== Mus musculus Mff, Mitochondrial fission factor ==

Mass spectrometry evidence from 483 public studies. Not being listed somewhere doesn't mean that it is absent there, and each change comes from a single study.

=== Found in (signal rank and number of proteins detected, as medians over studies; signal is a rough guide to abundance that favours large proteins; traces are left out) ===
* mixed forebrain culture	rank 540 of 3300 (1 study)
* primary neurons	rank 1100 of 9200 (1 study)
* embryonic cerebral cortex	rank 1100 of 6200 (2 studies, 310 to 1900)
* C2C12 myotubes	rank 1000 of 5300 (2 studies, 260 to 1800)
* cultured hippocampal neurons	rank 960 of 4400 (1 study)
* hippocampal neurons	rank 1400 of 7300 (2 studies, 960 to 1900)
* striatum	rank 1300 of 5700 (7 studies, 740 to 1900)
* hypothalamus	rank 1400 of 6000 (7 studies, 1100 to 1700)
* cortical neurons (Mus musculus with West Nile virus)	rank 1300 of 4800 (1 study)
* fetal liver HSPCs	rank 1100 of 3800 (1 study)
* frontal cortex	rank 1400 of 5400 (2 studies, 1000 to 1800)
* full-grown oocytes	rank 1100 of 3200 (2 studies, 1000 to 1200)
* corpus callosum	rank 1400 of 5100 (2 studies, 1200 to 1600)
* thalamus	rank 1400 of 5200 (2 studies, 950 to 1900)
* cortical cultures	rank 1000 of 2700 (2 studies, 520 to 1600)
* triceps brachii muscle	rank 910 of 2000 (1 study)
* cortico-hippocampal neurons	rank 1300 of 3800 (1 study)
* peritoneal macrophages	rank 1700 of 6800 (1 study)
* colon (Mus musculus with Citrobacter rodentium)	rank 1400 of 4700 (1 study)
* hepatoma cells	rank 1900 of 8600 (1 study)
* hippocampus	rank 1400 of 4200 (43 studies, middle half 1100 to 1800)
* cerebral cortex	rank 1500 of 4500 (15 studies, middle half 1300 to 1600)
* calvarial osteoblasts	rank 1500 of 4800 (1 study)
* cortical cultures (Mus musculus with Human alphaherpesvirus 1)	rank 1400 of 4100 (1 study)
* cortical neurons	rank 1600 of 5500 (7 studies, 910 to 2600)
* round spermatids	rank 1700 of 6100 (2 studies, 1300 to 2100)
* left ventricle	rank 1500 of 4700 (6 studies, 1200 to 1800)
* muscle stem cells	rank 1800 of 6900 (1 study)
* olfactory bulb	rank 1600 of 5200 (2 studies, 1300 to 2000)
* Purkinje cells	rank 1200 of 2600 (1 study)
* cortex	rank 1100 of 2500 (5 studies, 330 to 2000)
* late 1-cell embryo	rank 1600 of 5200 (2 studies, 1500 to 1800)
* brain	rank 1600 of 5200 (40 studies, middle half 1300 to 2000)
* ventral tegmental area	rank 1300 of 3200 (1 study)
* right ventricle	rank 1700 of 4900 (3 studies, 1200 to 1800)
* caudate putamen	rank 910 of 1500 (1 study)
* brainstem	rank 1700 of 5000 (2 studies, 1500 to 1800)
* late 2-cell embryo	rank 1700 of 5200 (2 studies, 1700 to 1800)
* 1-cell embryo	rank 1200 of 2500 (1 study)
* hippocampal graft (Homo sapiens with Mus musculus)	rank 2200 of 7600 (1 study)
* medial forebrain bundle	rank 960 of 1500 (1 study)
* osteoclasts	rank 1500 of 3400 (1 study)
* left atrium	rank 1800 of 5300 (2 studies, 1300 to 2300)
* forebrain	rank 2200 of 7600 (1 study)
* MII oocytes	rank 1800 of 5200 (3 studies, 1500 to 2100)
* heart	rank 1500 of 3700 (27 studies, middle half 1300 to 1900)
* right atrium	rank 1900 of 5500 (2 studies, 1500 to 2300)
* ventral mesencephalon	rank 990 of 1500 (1 study)
* tibialis anterior muscle	rank 1300 of 2500 (2 studies)
* primary myoblasts	rank 1700 of 4100 (1 study)
* heart infarct border zone	rank 1500 of 2900 (1 study)
* germinal vesicle oocytes	rank 1100 of 1600 (1 study)
* bone marrow inflammatory monocytes	rank 2200 of 6700 (1 study)
* spinal cord stem cell cultures	rank 1900 of 4900 (1 study)
* neural stem cells	rank 2200 of 6500 (2 studies, 1500 to 2900)
* medial prefrontal cortex	rank 1300 of 2400 (1 study)
* hippocampal CA pyramidal cell layer	rank 1700 of 3800 (1 study)
* spermatocytes	rank 2300 of 7000 (1 study)
* 2-cell embryo	rank 1300 of 2200 (1 study)
* 4-cell embryo	rank 1700 of 3600 (2 studies, 1400 to 2000)
* skeletal muscle fibers	rank 1200 of 1800 (1 study)
* spinal cord	rank 2000 of 5300 (2 studies, 1600 to 2400)
* pancreatic cancer cells	rank 2400 of 7100 (1 study)
* cerebellum	rank 1900 of 4500 (10 studies, middle half 1700 to 2000)
* oocytes	rank 1800 of 3600 (4 studies, 760 to 2500)
* skeletal muscle	rank 1800 of 3800 (7 studies, 1500 to 2900)
* diaphragm	rank 2300 of 6100 (1 study)
* mini-oocytes	rank 2300 of 6000 (1 study)
* soleus muscle	rank 2100 of 4800 (5 studies, 1200 to 2500)
* spinal cord neural stem cells	rank 2200 of 5400 (1 study)
* mast cells	rank 2500 of 6600 (1 study)
* prefrontal cortex	rank 2300 of 5600 (4 studies, 1900 to 3300)
* LM3 cells	rank 2400 of 5800 (1 study)
* dentate gyrus granule cell layer	rank 1900 of 3700 (1 study)
* cardiomyocytes	rank 2400 of 5800 (2 studies, 1800 to 3000)
* gastrocnemius muscle	rank 2100 of 4100 (3 studies, 1700 to 2200)
* brain endothelial cells	rank 2300 of 4900 (4 studies, 1200 to 3100)
* gastruloids	rank 2300 of 5000 (1 study)
* marginal zone B cells	rank 2300 of 4900 (1 study)
* dentate gyrus	rank 2000 of 3800 (2 studies, 1800 to 2300)
* splenic marginal zone B cells	rank 2300 of 4900 (1 study)
* brown adipose tissue	rank 2400 of 5300 (7 studies, 1700 to 3500)
* Neuro-2a cells	rank 2800 of 7200 (2 studies, 2600 to 3000)
* activated CD4+ T cells	rank 2300 of 4600 (2 studies, 1800 to 2700)
* Hepa 1-6 cells	rank 2600 of 6100 (2 studies, 2000 to 3200)
* muscle	rank 2000 of 3500 (2 studies, 1700 to 2200)
* colon epithelial cells	rank 2500 of 5800 (4 studies, 1500 to 3700)
* GT1-7 cells	rank 2200 of 4200 (1 study)
* immortalized bone marrow-derived macrophages	rank 2400 of 5100 (1 study)
* quadriceps muscle	rank 2200 of 4200 (2 studies, 2100 to 2200)
* mIMCD-3 cells	rank 2300 of 4700 (1 study)
* aorta	rank 2300 of 4800 (1 study)
* small cell lung cancer cells	rank 2600 of 5700 (1 study)
* splenic red pulp macrophages	rank 2700 of 6400 (1 study)
* bone marrow pro/pre-B cells	rank 2200 of 4200 (1 study)
* morula	rank 2300 of 4300 (2 studies, 1500 to 3000)
* bone marrow neutrophils	rank 2300 of 4200 (1 study)
* bone marrow-derived macrophages	rank 2800 of 6300 (3 studies, 2600 to 5100)
* 8-cell embryo	rank 2200 of 3900 (2 studies, 1500 to 2900)
* pericytes	rank 2500 of 5000 (1 study)
* 3T3-L1 adipocytes	rank 1900 of 3000 (1 study)
* gonadal white adipocytes	rank 3100 of 7600 (1 study)
* thymus	rank 3100 of 7800 (3 studies, 2500 to 4700)
* fibroblasts	rank 2800 of 6400 (2 studies, 2000 to 3700)
* neural retina	rank 2800 of 6200 (2 studies, 2200 to 3400)
* Pfa1 embryonic fibroblasts	rank 1900 of 2800 (1 study)
* reticulocytes	rank 1900 of 2700 (1 study)
* spleen	rank 3200 of 7800 (8 studies, middle half 3000 to 4100)
* liver sinusoidal endothelial cells	rank 2900 of 6500 (1 study)
* AML12 cells	rank 2700 of 5600 (2 studies, 1400 to 4000)
* Th17 cells	rank 2000 of 3100 (1 study)
* CD8+ T cells	rank 3000 of 6700 (11 studies, middle half 2700 to 3800)
* embryonic fibroblasts	rank 2900 of 6400 (18 studies, middle half 2600 to 3800)
* cultured microglia	rank 3100 of 7000 (1 study)
* retina	rank 2700 of 5300 (8 studies, middle half 2200 to 3100)
* microglia	rank 2900 of 6300 (5 studies, 1500 to 3700)
* nucleus accumbens	rank 2200 of 3400 (2 studies, 900 to 3400)
* astrocytes	rank 3100 of 6800 (2 studies, 2400 to 3700)
* spermatogonia	rank 2900 of 5900 (2 studies, 2700 to 3000)
* circle of Willis	rank 2400 of 4000 (1 study)
* bone marrow monocytes	rank 2400 of 4100 (1 study)
* liver-recruited macrophages	rank 2600 of 4600 (1 study)
* CD4+ T cells	rank 3300 of 7100 (6 studies, 2000 to 4900)
* C2C12 cells	rank 3000 of 6100 (2 studies, 2600 to 3500)
* testis	rank 3300 of 7200 (5 studies, 2000 to 4600)
* lung tumor	rank 2800 of 5000 (2 studies, 2200 to 3400)
* dorsal root ganglion	rank 3500 of 7900 (3 studies, 3000 to 3700)
* intestinal crypts	rank 2400 of 3800 (2 studies, 2200 to 2700)
* back skin	rank 2400 of 3600 (1 study)
* Hoxb8-derived neutrophils	rank 2500 of 3900 (1 study)
* liver endothelial cells	rank 2600 of 4100 (1 study)
* Y1 cells	rank 2400 of 3400 (1 study)
* BV-2 cells	rank 3500 of 7100 (2 studies, 3100 to 3900)
* colon epithelium (Mus musculus with Citrobacter rodentium)	rank 3300 of 6300 (1 study)
* NIH-3T3 cells	rank 3200 of 5700 (5 studies, 2600 to 4700)
* Pfa1 cells	rank 2700 of 4100 (1 study)
* intestinal epithelial cells	rank 3600 of 7300 (1 study)
* spleen B cells	rank 3200 of 5900 (2 studies, 2800 to 3700)
* lung neutrophils	rank 2800 of 4200 (1 study)
* lung fibroblasts	rank 3600 of 7100 (1 study)
* activated B cells	rank 3800 of 7800 (2 studies, 3200 to 4300)
* gastric epithelial cells	rank 2800 of 4400 (1 study)
* B16-F10 cells	rank 3700 of 7400 (1 study)
* cecum	rank 2800 of 4200 (1 study)
* blood progenitor cells	rank 3900 of 8300 (1 study)
* blastocyst	rank 3100 of 5100 (2 studies, 2200 to 4000)
* Hoxb8 progenitor cells	rank 3000 of 4800 (1 study)
* peritoneal mast cells	rank 3000 of 4700 (1 study)
* glomeruli	rank 4300 of 9700 (1 study)
* embryonic stem cells	rank 3300 of 5700 (11 studies, middle half 2800 to 3500)
* hepatocytes	rank 3700 of 7100 (2 studies, 3300 to 4100)
* Ba/F3 cells	rank 3200 of 5300 (2 studies, 3000 to 3400)
* kidney tubules	rank 3500 of 6100 (2 studies, 3000 to 4000)
* pancreatic islets	rank 3800 of 7200 (4 studies, 3200 to 4500)
* iKras PDAC cells	rank 3200 of 5100 (1 study)
* adipose tissue	rank 3600 of 6500 (1 study)
* lung	rank 3600 of 6300 (11 studies, middle half 2300 to 4600)
* retinal progenitor cells	rank 3100 of 4700 (1 study)
* neuroblastoma tumor	rank 4200 of 8200 (2 studies, 4100 to 4200)
* peritoneal exudate cells	rank 3200 of 4700 (1 study)
* hematopoietic progenitor cells	rank 3700 of 6600 (1 study)
* AML cells	rank 3400 of 5600 (1 study)
* epididymal white adipose tissue	rank 3200 of 4800 (3 studies, 2500 to 4100)
* femur	rank 3600 of 6200 (1 study)
* kidney	rank 3600 of 6000 (13 studies, middle half 2500 to 4000)
* liver	rank 3600 of 5900 (36 studies, middle half 2700 to 4000)
* glomerulus	rank 3700 of 6300 (3 studies, 2600 to 4000)
* anterior presomitic mesoderm	rank 4100 of 7500 (1 study)
* posterior presomitic mesoderm	rank 4000 of 7400 (1 study)
* Th2 cells	rank 4000 of 7200 (2 studies, 3400 to 4500)
* γδT17 cells	rank 3700 of 6100 (1 study)
* neocortex	rank 3400 of 5100 (1 study)
* subcutaneous adipose tissue	rank 4400 of 8700 (1 study)
* cardiac outflow tract	rank 3800 of 6200 (1 study)
* LLC cells	rank 3600 of 5500 (1 study)
* cytotoxic T cells	rank 3900 of 6700 (4 studies, 3100 to 4200)
* head	rank 3700 of 5800 (1 study)
* colon	rank 4400 of 8200 (4 studies, 1900 to 4700)
* lymph node T cells	rank 4100 of 7000 (1 study)
* E0771 cells	rank 3800 of 6000 (1 study)
* ovary	rank 4300 of 7900 (1 study)
* forearm bone	rank 3900 of 6400 (1 study)
* small intestine	rank 4100 of 6900 (1 study)
* B16 cells	rank 3700 of 5600 (1 study)
* visceral adipose tissue	rank 4600 of 8700 (1 study)
* somites	rank 4300 of 7500 (1 study)
* pancreas	rank 4300 of 7400 (2 studies, 4100 to 4600)
* B cells	rank 4000 of 6000 (1 study)
* embryo head	rank 4400 of 7400 (1 study)
* pelvis	rank 4000 of 6100 (1 study)
* T cells	rank 4100 of 6100 (3 studies, 2300 to 4500)
* proximal colon	rank 4100 of 5900 (1 study)
* intestine	rank 4700 of 7800 (2 studies, 4700 to 4800)
* ileum	rank 4200 of 6100 (1 study)
* sciatic nerve	rank 4500 of 6700 (4 studies, 2300 to 4700)
* kidney glomerulus	rank 5500 of 8800 (1 study)
* spinal cord macrophages	rank 5800 of 8400 (1 study)

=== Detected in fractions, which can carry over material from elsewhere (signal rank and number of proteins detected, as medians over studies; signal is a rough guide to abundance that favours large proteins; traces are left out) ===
* prefrontal cortex, synaptic membranes	rank 170 of 3100 (1 study)
* cerebellum, synaptic membranes	rank 320 of 3000 (1 study)
* hippocampus, synaptic membranes	rank 320 of 2900 (1 study)
* hippocampus, autophagic vesicles	rank 370 of 1800 (1 study)
* forebrain, integral membranes	rank 400 of 1900 (1 study)
* striatum, synaptic membranes	rank 480 of 2700 (2 studies, 440 to 520)
* striatum, synaptosomes	rank 860 of 7800 (1 study)
* brain, membranes	rank 740 of 3900 (3 studies, 730 to 960)
* gastrocnemius muscle, soluble fraction	rank 780 of 4300 (1 study)
* synaptosomes	rank 660 of 3000 (1 study)
* brain, mitochondria	rank 600 of 2500 (2 studies, 350 to 860)
* hippocampus, synaptosomes	rank 760 of 3900 (6 studies, 290 to 1400)
* heart, membranes	rank 760 of 3800 (2 studies, 660 to 860)
* heart, mitochondria	rank 580 of 2100 (2 studies, 340 to 820)
* neocortex, polysomes	rank 550 of 2000 (1 study)
* hippocampus, FACS-sorted mossy fiber synaptosomes	rank 650 of 2400 (1 study)
* brain and spinal cord, myelin	rank 880 of 4400 (1 study)
* cerebral cortex, synaptoneurosomes	rank 1300 of 8600 (1 study)
* hippocampus, P2 membrane fraction	rank 780 of 2900 (1 study)
* brain, extracellular vesicles	rank 930 of 3700 (1 study)
* frontal cortex, synaptosomes	rank 900 of 3100 (1 study)
* cerebral cortex, synaptosomes	rank 1300 of 6400 (2 studies)
* cortical neuron neurites, neurites	rank 1200 of 4500 (1 study)
* cortical neuron soma, soma	rank 1600 of 5800 (1 study)
* bone marrow, membranes	rank 2200 of 8500 (1 study)

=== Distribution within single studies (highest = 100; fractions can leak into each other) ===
* brain 100, kidney 41, liver 37
* MII oocytes 100, late 2-cell embryo 100, late 1-cell embryo 99, 4-cell embryo 88, down to blastocyst 32
* brain 100, kidney 29, liver 21
* brain 100, skeletal muscle 28, kidney 25, heart 23, down to gonadal adipose tissue 14
* dorsal spinal cord 100, dorsal root ganglion 70, sciatic nerve 32, paw skin 23
* fractions of neural stem cells: whole 100, nucleus 100, cytosol 43
* fractions of 4T1 cells: blebbisomes 100, motile vesicles 62, 2800 g pellet 59, large extracellular vesicles 13, down to small extracellular vesicles 3

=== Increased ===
* CYLD-deficient vs wild-type, day 3 of reprogramming [mouse embryonic fibroblasts and early iPSC colonies during reprogramming with Yamanaka factors]: 1.7× (n=3)
* 8 weeks high-fat diet vs 8 weeks regular chow [epididymal visceral white adipose tissue of mice]: 4.3× (n=5)
* 4 weeks high-fat diet then 4 weeks chow vs 8 weeks regular chow [epididymal visceral white adipose tissue of mice]: 2.6× (n=5)
* advanced NASH (fibrotic) vs normal [liver of mice]: 1.5× (n=8)
* ERK inhibitor (24 h) vs DMSO [primary myoblasts isolated from mouse gastrocnemius muscle and expanded in culture]: 1.7× (n=3)
* Ube2h conditional knockout (Vav1-Cre) vs wild type [sorted blood reticulocytes of mice]: 1.4× (n=3)
* early diplotene vs late pachytene spermatocytes [sorted male germ cells from mouse testis]: 1.9× (n=3)
* cold (5 °C) vs thermoneutral (30 °C), 3 weeks [subcutaneous white adipose tissue of male C57BL/6J mice]: 1.8× (n=5)

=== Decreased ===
* 8-cell embryo vs 4-cell embryo [mouse oocytes and preimplantation embryos]: 1.9× (n=3)
* blastocyst vs full-grown oocyte [blastocysts from C57BL/6J female x PWK/PhJ male mice, cultured in vitro from 8-cell embryos vs full-grown oocytes of C57BL/6J female mice]: 2.7× (n=2)
* sorafenib vs DMSO [C2C12 mouse myotubes]: 1.8× (n=3)
* wild-type C. rodentium-attached cells (6 dpi) vs uninfected [EpCAM+ colonic epithelial cells sorted from distal colon of C57BL/6 mice]: 1.3× (n=3)
* day 3 vs day 0 of reprogramming, wild-type [mouse embryonic fibroblasts and early iPSC colonies during reprogramming with Yamanaka factors]: 2.1× (n=3)
* day 3 vs day 0 of reprogramming, CYLD-deficient [mouse embryonic fibroblasts and early iPSC colonies during reprogramming with Yamanaka factors]: 1.8× (n=3)
* Lonp1 siRNA knockdown vs non-targeting siRNA, both in Clpp knockout cells [immortalized mouse embryonic fibroblasts]: quantified only in CLPP KO (n=3)
* 4F mini-oocytes (day 21) vs in vivo fully grown oocytes [oocyte-like cells (mini-oocytes) induced in culture from mouse embryonic stem cells vs fully grown oocytes collected from ovaries of mice]: 3.8× (n=3)
* 8F mini-oocytes (day 21) vs in vivo fully grown oocytes [oocyte-like cells (mini-oocytes) induced in culture from mouse embryonic stem cells vs fully grown oocytes collected from ovaries of mice]: 3.2× (n=3)

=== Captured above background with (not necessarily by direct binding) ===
* anti-MYT1L pull-down vs IgG control, in wild-type mice [immunoprecipitates from brain hemispheres of newborn (P0) mice]: 43× (n=3)
* anti-MYT1L pull-down vs IgG control, in heterozygous Myt1l mutant mice [immunoprecipitates from brain hemispheres of newborn (P0) mice]: 89× (n=3)
* anti-MYT1L pull-down vs IgG control, in homozygous Myt1l mutant mice [immunoprecipitates from brain hemispheres of newborn (P0) mice]: 140× (n=3)
* FLAG-Egr1-uORF pull-down vs NIF control pull-down, without cLTP [anti-FLAG pull-downs from cultured mouse primary neurons]: 6.6× (n=3)
* FLAG-Egr1-uORF pull-down vs NIF control pull-down, with 1 h cLTP [anti-FLAG pull-downs from cultured mouse primary neurons]: 6.8× (n=3)

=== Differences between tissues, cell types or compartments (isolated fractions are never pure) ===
* MoVes vs small EVs [extracellular vesicles from mouse 4T1 breast cancer cells]: 26× higher (n=3)
* MoVes vs large EVs [extracellular vesicles from mouse 4T1 breast cancer cells]: 4.1× higher (n=3)
* isolated brain endothelial cells vs full brain tissue [Mus musculus]: 2.8× lower (n=4)
* kidney vs brain [Mus musculus]: 2.5× lower (n=2)
* kidney vs brain [Mus musculus]: 3.5× lower (n=2)
* kidney vs liver, ZT4 [Mus musculus nuclear extract]: 1.7× higher (n=3)
* liver vs brain [Mus musculus]: 2.7× lower (n=2)
* liver vs brain [Mus musculus]: 4.9× lower (n=2)
* lung vs kidney [Mus musculus]: quantified only in lung (n=3)
* nucleus vs cytosol [mouse neural stem cells]: 2× higher (n=4)
* pDC vs cDC2 [Mus musculus]: 4× higher (n=4)

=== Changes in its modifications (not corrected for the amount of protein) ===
* S129 phosphorylation (Q6PCP5): dexamethasone vs untreated, both unstimulated [mouse 3T3-L1 adipocytes differentiated in culture]: 1.7× higher (n=4)
* S129 phosphorylation (Q6PCP5): 32 °C vs 37 °C, both in 350 mOsm/l medium [quiescent primary lung fibroblasts from mice, grown to confluence in culture]: 3.1× lower (n=2)
* S129 phosphorylation (Q6PCP5): BVD-523 vs no inhibitor, wild-type Erk1, day 3 [mouse NIH3T3 cell clones stably expressing human Erk1]: 4.7× lower (n=3)
* S129 phosphorylation (Q6PCP5): BVD-523 vs no inhibitor, Erk1 R84S, day 3 [mouse NIH3T3 cell clones stably expressing human Erk1]: 2.8× lower (n=3)
* S131 phosphorylation (Q6PCP5): insulin (100 nM, 10 min) vs no insulin, in control cells [mouse 3T3-L1 adipocytes differentiated in culture]: 2.4× higher (n=6)
* S131 phosphorylation (Q6PCP5): insulin (100 nM, 10 min) vs no insulin, in dexamethasone-treated cells [mouse 3T3-L1 adipocytes differentiated in culture]: 1.8× higher (n=4)
* S131 phosphorylation (Q6PCP5): insulin (100 nM, 10 min) vs no insulin, in TNF-treated cells [mouse 3T3-L1 adipocytes differentiated in culture]: 2× higher (n=4)
* S131 phosphorylation (Q6PCP5): insulin (100 nM, 10 min) vs no insulin, in MPQ-treated cells [mouse 3T3-L1 adipocytes differentiated in culture]: 3× higher (n=4); this study has 5 more such comparisons
* S131 phosphorylation (Q6PCP5): JAK2 V617F vs wild-type JAK2, both untreated [mouse Ba/F3 pro-B cells expressing JAK2]: 1.9× higher (n=4)
* S131 phosphorylation (Q6PCP5): ruxolitinib and EPO vs EPO alone, wild-type JAK2 [mouse Ba/F3 pro-B cells expressing JAK2]: 1.7× lower (n=4)
* S131 phosphorylation (Q6PCP5): quizartinib (24 h) vs untreated [mouse Ba/F3 cells expressing FLT3-ITD with the insertion in the juxtamembrane domain]: 2.3× lower (n=4)
* S131 phosphorylation (Q6PCP5): long-acting glucagon analogue vs vehicle, chow diet [liver of mice]: 2.7× higher (n=4)
* S131 phosphorylation (Q6PCP5): long-acting glucagon analogue vs vehicle, wild type on high-fat diet [liver of mice]: 3.6× higher (n=4)
* S131 phosphorylation (Q6PCP5): 32 °C vs 37 °C, both in 350 mOsm/l medium [quiescent primary lung fibroblasts from mice, grown to confluence in culture]: 2.6× lower (n=2)
* S131 phosphorylation (Q6PCP5): day 3 vs day 1 after plating, Erk1 R84H [mouse NIH3T3 cell clones stably expressing human Erk1]: 3.5× lower (n=3)
* S131 phosphorylation (Q6PCP5): BVD-523 vs no inhibitor, wild-type Erk1, day 3 [mouse NIH3T3 cell clones stably expressing human Erk1]: 2.9× lower (n=3)
* S131 phosphorylation (Q6PCP5): BVD-523 vs no inhibitor, Erk1 R84S, day 3 [mouse NIH3T3 cell clones stably expressing human Erk1]: 2.8× lower (n=3)
* S146 phosphorylation (Q6PCP5): dexamethasone vs untreated, both insulin-stimulated [mouse 3T3-L1 adipocytes differentiated in culture]: 2.5× higher (n=4)
* S146 phosphorylation (Q6PCP5): dexamethasone vs untreated, both unstimulated [mouse 3T3-L1 adipocytes differentiated in culture]: 3.5× higher (n=4)
* S146 phosphorylation (Q6PCP5): ruxolitinib and EPO vs EPO alone, wild-type JAK2 [mouse Ba/F3 pro-B cells expressing JAK2]: 1.9× lower (n=4)
* S146 phosphorylation (Q6PCP5): quizartinib (24 h) vs untreated [mouse Ba/F3 cells expressing FLT3-ITD with the insertion in the juxtamembrane domain]: 1.9× higher (n=4)
* S151 phosphorylation (Q6PCP5): P301S (PS19) tauopathy model vs wild type [brain (anterior left hemisphere) of mice]: 2.6× lower (n=4)
* T112 phosphorylation (Q6PCP5): BCNU and auranofin (2 h) vs untreated, both stimulated with insulin [3T3-L1 adipocytes differentiated in culture from fibroblasts]: 1.7× higher (n=4)
* T112 phosphorylation (Q6PCP5): insulin stimulation vs no insulin, both untreated [3T3-L1 adipocytes differentiated in culture from fibroblasts]: 11× higher (n=4)
* T112 phosphorylation (Q6PCP5): insulin (100 nM, 10 min) vs no insulin, in control cells [mouse 3T3-L1 adipocytes differentiated in culture]: 7.2× higher (n=6)
* T112 phosphorylation (Q6PCP5): insulin (100 nM, 10 min) vs no insulin, in dexamethasone-treated cells [mouse 3T3-L1 adipocytes differentiated in culture]: quantified only in dex insulin (n=4)
* T112 phosphorylation (Q6PCP5): insulin (100 nM, 10 min) vs no insulin, in TNF-treated cells [mouse 3T3-L1 adipocytes differentiated in culture]: 5.1× higher (n=4)
* T112 phosphorylation (Q6PCP5): insulin (100 nM, 10 min) vs no insulin, in MPQ-treated cells [mouse 3T3-L1 adipocytes differentiated in culture]: quantified only in MPQ insulin (n=4); this study has 4 more such comparisons
* T112 phosphorylation (Q6PCP5): 32 °C vs 37 °C, both in 350 mOsm/l medium [quiescent primary lung fibroblasts from mice, grown to confluence in culture]: 1.6× lower (n=2)
* T112 and/or S115 phosphorylation (Q6PCP5): Ybx1 shRNA knockdown vs non-targeting shRNA [mouse Ba/F3 pro-B cells expressing JAK2 V617F]: 1.6× lower (n=4)
* T149 phosphorylation (Q6PCP5): low dose SKF vs vehicle [striatum of mice]: quantified only in vehicle (n=4)
* T89 phosphorylation (Q6PCP5): TrkC D240A;D242A knock-in vs wild type [cortex of 4-6 week-old mice]: 1.4× lower (n=4)